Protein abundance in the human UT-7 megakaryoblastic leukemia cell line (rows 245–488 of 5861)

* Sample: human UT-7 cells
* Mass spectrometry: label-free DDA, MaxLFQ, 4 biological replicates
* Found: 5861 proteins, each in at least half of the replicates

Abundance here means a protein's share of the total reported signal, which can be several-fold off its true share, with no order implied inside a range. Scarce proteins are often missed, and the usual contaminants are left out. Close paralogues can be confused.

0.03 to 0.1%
* AARS1 [P49588]
* ABCE1 [P61221]
* ABCF1 [Q8NE71]
* ACAT1 [P24752]
* ACIN1 [S4R3H4]
* ACTC1/ACTA1 [P68032]
* ACTN1 [P12814]
* ACTR3 [P61158]
* ADAR [P55265]
* AHCY [P23526]
* AIFM1 [O95831]
* AK3 [Q9UIJ7]
* AKR1C1 [Q04828]
* ANP32B [Q92688]
* AP1B1 [Q10567]
* APEX1 [P27695]
* ARF1 [P84077]
* ARHGDIA [P52565]
* ATAD3A [Q9NVI7]
* ATP1A1 [P05023]
* ATP2A2 [P16615]
* BCAP31 [P51572]
* BCLAF1 [Q9NYF8]
* C1QBP [Q07021]
* CAND1 [Q86VP6]
* CAPZA1 [P52907]
* CCAR2 [Q8N163]
* CDC37 [Q16543]
* CDC42 [P60953]
* CHD4 [Q14839]
* CKAP5 [Q14008]
* CKB [P12277]
* CNBP [P62633]
* COPA [P53621]
* COPB1 [P53618]
* COPG1 [Q9Y678]
* CS [O75390]
* CSDE1 [O75534]
* DARS1 [P14868]
* DBN1 [Q16643]
* DDB1 [Q16531]
* DDOST [P39656]
* DDX1 [Q92499]
* DDX17 [Q92841]
* DHX15 [O43143]
* DLD [P09622]
* DNAJA1 [P31689]
* DUT [P33316]
* ECH1 [Q13011]
* EFTUD2 [Q15029]
* EIF2S1 [P05198]
* EIF2S3/EIF2S3B [P41091]
* EIF3B [P55884]
* EIF3C/EIF3CL [Q99613]
* EIF3G [O75821]
* EIF3I [Q13347]
* EIF3L [Q9Y262]
* EIF4B [P23588]
* EIF4H [Q15056]
* EIF5B [O60841]
* ELAVL1 [Q15717]
* EPB41L2 [O43491]
* ETFA [P13804]
* FABP5 [Q01469]
* FBL [P22087]
* FERMT3 [Q86UX7]
* FH [P07954]
* FMC1/LUC7L2 [Q96HJ9]
* FUS [P35637]
* G3BP1 [Q13283]
* GARS1 [P41250]
* GATD3 [P0DPI2]
* GMPS [P49915]
* GOT2 [P00505]
* GSPT1 [P15170]
* GSTP1 [P09211]
* GTF2I [P78347]
* HBS1L [Q9Y450]
* HDGF [P51858]
* HDLBP [Q00341]
* HINT1 [P49773]
* HMGA1 [P17096]
* HMGB2 [P26583]
* HMGN3 [Q15651]
* HNRNPA0 [Q13151]
* HNRNPF [P52597]
* HNRNPUL2 [Q1KMD3]
* HP1BP3 [Q5SSJ5]
* HPGD [P15428]
* HSPE1 [P61604]
* HUWE1 [Q7Z6Z7]
* HYOU1 [Q9Y4L1]
* IARS1 [P41252]
* IMPDH2 [P12268]
* IPO4 [Q8TEX9]
* IPO7 [O95373]
* ISYNA1 [Q9NPH2]
* KARS1 [Q15046]
* KEAP1 [Q14145]
* KHDRBS1 [Q07666]
* KPNA2 [P52292]
* LARP1 [Q6PKG0]
* LARS1 [Q9P2J5]
* LASP1 [Q14847]
* LMAN1 [P49257]
* LONP1 [P36776]
* LRRC59 [Q96AG4]
* MACF1 [H3BPE1]
* MARS1 [P56192]
* MAT2A [P31153]
* MCM2 [P49736]
* MCM4 [P33991]
* MCM5 [P33992]
* MCM7 [P33993]
* MDH1 [P40925]
* MIF [P14174]
* MKI67 [P46013]
* MYBBP1A [Q9BQG0]
* MYO1G [B0I1T2]
* NAA15 [Q9BXJ9]
* NAP1L1 [P55209]
* NIBAN2 [Q96TA1]
* NOLC1 [Q14978]
* NOP56 [O00567]
* NOP58 [Q9Y2X3]
* NPEPPS [P55786]
* NUMA1 [Q14980]
* OLA1 [Q9NTK5]
* PAK2 [Q13177]
* PCBP2 [Q15366]
* PCMT1 [P22061]
* PDCD5 [O14737]
* PDIA6 [Q15084]
* PEBP1 [P30086]
* PFAS [O15067]
* PHB2 [Q99623]
* PNP [P00491]
* PPA1 [Q15181]
* PPP1CA [P62136]
* PRMT1 [Q99873]
* PRPF19 [Q9UMS4]
* PRRC2C [Q9Y520]
* PSMA1 [P25786]
* PSMA5 [P28066]
* PSMC4 [P43686]
* PSMD1 [Q99460]
* PSMD11 [O00231]
* PSMD2 [Q13200]
* PSME1 [Q06323]
* PTGES3 [Q15185]
* PTPN1 [P18031]
* RAB11A [P62491]
* RAD23B [P54727]
* RANBP1 [P43487]
* RANBP2 [P49792]
* RAP1B/RAP1BL [P61224]
* RARS1 [P54136]
* RAVER1 [Q8IY67]
* RBBP7 [Q16576]
* RBM8A [Q9Y5S9]
* RCC2 [Q9P258]
* RHOA [P61586]
* RNH1 [P13489]
* RPL10 [P27635]
* RPL14 [P50914]
* RPL18A [Q02543]
* RPL19 [P84098]
* RPL23 [P62829]
* RPL23A [P62750]
* RPL24 [P83731]
* RPL27 [P61353]
* RPL27A [P46776]
* RPL28 [P46779]
* RPL29 [P47914]
* RPL31 [P62899]
* RPL34 [P49207]
* RPL9 [P32969]
* RPN2 [P04844]
* RPS10-NUDT3 [S4R435]
* RPS14 [P62263]
* RPS15 [P62841]
* RPS15A [P62244]
* RPS16 [P62249]
* RPS17 [P08708]
* RPS20 [P60866]
* RPS23 [P62266]
* RPS25 [P62851]
* RPS27 [P42677]
* RPS8 [P62241]
* RRBP1 [Q9P2E9]
* RSL1D1 [O76021]
* RTCB [Q9Y3I0]
* RUVBL1 [Q9Y265]
* RUVBL2 [Q9Y230]
* S100A11 [P31949]
* SAFB2 [Q14151]
* SDHA [P31040]
* SF3A1 [Q15459]
* SF3B2 [Q13435]
* SF3B3 [Q15393]
* SHMT2 [P34897]
* SNRPD2 [P62316]
* SPTBN2 [O15020]
* SRRM2 [Q9UQ35]
* SRRT [Q9BXP5]
* SRSF3 [P84103]
* SRSF6 [Q13247]
* SRSF7 [Q16629]
* ST13/ST13P5 [P50502]
* STRAP [Q9Y3F4]
* SUMO2 [P61956]
* SUPT16H [Q9Y5B9]
* TARS1 [P26639]
* TCOF1 [Q13428]
* THRAP3 [Q9Y2W1]
* TIMM44 [O43615]
* TMPO [P42166]
* TOP1 [P11387]
* TOP2A [P11388]
* TPT1 [P13693]
* TRAP1 [Q12931]
* U2AF1 [Q01081]
* U2AF2 [P26368]
* UBA2 [Q9UBT2]
* UBE2L3 [P68036]
* UBE2N [P61088]
* UBR4 [Q5T4S7]
* UPF1 [Q92900]
* UROD [P06132]
* USP5 [P45974]
* USP7 [Q93009]
* VAPA [Q9P0L0]
* VASP [P50552]
* VCL [P18206]
* VDAC1 [P21796]
* VDAC2 [P45880]
* VPS35 [Q96QK1]
* WARS1 [P23381]
* XPO1 [O14980]
* YWHAB [P31946]
* YWHAG [P61981]
* YWHAQ [P27348]
* ZC3HAV1 [Q7Z2W4]
* ZYX [Q15942]